# PI 40:7

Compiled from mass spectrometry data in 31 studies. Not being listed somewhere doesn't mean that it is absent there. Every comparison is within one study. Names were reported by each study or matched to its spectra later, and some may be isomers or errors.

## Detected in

kidney (Mus musculus)	4 studies
liver (Mus musculus)	4 studies
skeletal muscle (Mus musculus)	4 studies
brain (Mus musculus)	3 studies
heart (Mus musculus)	3 studies
testis (Mus musculus)	2 studies
sciatic nerve (Mus musculus)	2 studies
cultured cells (Trypanosoma brucei brucei)	2 studies
Huh7 cells (Homo sapiens)	1 study
BT-549 cells (Homo sapiens)	1 study
BE(1)N cells (Homo sapiens)	1 study
BE(2) cells (Homo sapiens)	1 study
CHLA-122 cells (Homo sapiens)	1 study
CHLA-136 cells (Homo sapiens)	1 study
CHLA-15 cells (Homo sapiens)	1 study
CHLA-20 cells (Homo sapiens)	1 study
COG-N-144 cells (Homo sapiens)	1 study
COG-N-145 cells (Homo sapiens)	1 study
hepatocytes (Homo sapiens)	1 study
adrenal gland (Mus musculus)	1 study
brown adipose tissue (Mus musculus)	1 study
ear skin (Mus musculus)	1 study
eye (Mus musculus)	1 study
small intestine (Mus musculus)	1 study
white adipose tissue (Mus musculus)	1 study
retina (Mus musculus)	1 study
blood plasma (Mus musculus)	1 study
epididymal adipose tissue (Mus musculus)	1 study
RAW264.7 cells (Mus musculus)	1 study
colon (Mus musculus)	1 study
lung (Mus musculus)	1 study
pancreas (Mus musculus)	1 study
stomach (Mus musculus)	1 study
cortical neurons (Mus musculus)	1 study
cerebral cortex (Mus musculus)	1 study
cerebellum (Mus musculus)	1 study
hippocampus (Mus musculus)	1 study
hypothalamus (Mus musculus)	1 study
medulla (Mus musculus)	1 study
midbrain (Mus musculus)	1 study
olfactory bulb (Mus musculus)	1 study
pons (Mus musculus)	1 study
thalamus (Mus musculus)	1 study
basal ganglia (Mus musculus)	1 study
CH12 cells (Mus musculus)	1 study
spinal cord (Mus musculus)	1 study
blood serum (Mus musculus)	1 study
adipose tissue (Mus musculus)	1 study
Neuro2A cells (Mus musculus)	1 study
embryonic cerebral cortex (Mus musculus)	1 study
optic tectum (Xenopus laevis)	1 study

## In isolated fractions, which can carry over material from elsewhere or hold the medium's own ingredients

corpus luteum, lipid droplets (Bos taurus)	1 study
RAW264.7 cells, mitochondria (Mus musculus)	1 study
RAW264.7 cells, plasma membrane (Mus musculus)	1 study
skeletal muscle, mitochondria (Mus musculus)	1 study
gastrocnemius muscle, mitochondria (Rattus norvegicus)	1 study

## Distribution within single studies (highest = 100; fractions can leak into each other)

Mus musculus: pancreas 100, liver 72, kidney 36, brain 23, down to colon 3

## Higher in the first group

Fads2 knockout vs wild type, in brain of 8-10 week old male C57BL/6J mice: 1.8x (n=3)
infarct region 3 h after ischemia/reperfusion vs sham control, in left ventricle heart tissue of mice: 1.6x (n=6)
Fads2 knockout vs wild type, in liver of 8-10 week old male C57BL/6J mice: 2.1x (n=3)
high cholesterol/high fat diet vs normal diet, both wild type, in thioglycollate-elicited peritoneal macrophages of male mice: 1.7x (n=9)
aged (112 weeks) vs young (8 weeks), in femoral muscle of male C57BL/6J mice: 2.1x (n=5)

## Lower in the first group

high fat diet vs control diet, in wild-type mice, in heart of 75-day-old mice: 1.9x (n=8)
CHCHD10 S55L mutant vs wild type, both on control diet, in heart of 75-day-old mice: 1.9x (n=8)
Cre-positive (Myrf loss) vs Cre-negative, 12 weeks after tamoxifen, in spinal cord of Plp1-iCKO-Myrf mice: 1.6x (n=5)
Fads2 knockout vs wild type, in testis of 8-10 week old male C57BL/6J mice: 2x (n=3)

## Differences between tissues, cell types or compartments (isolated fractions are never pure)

white adipose tissue vs liver, in Mus musculus: 11x lower (n=3)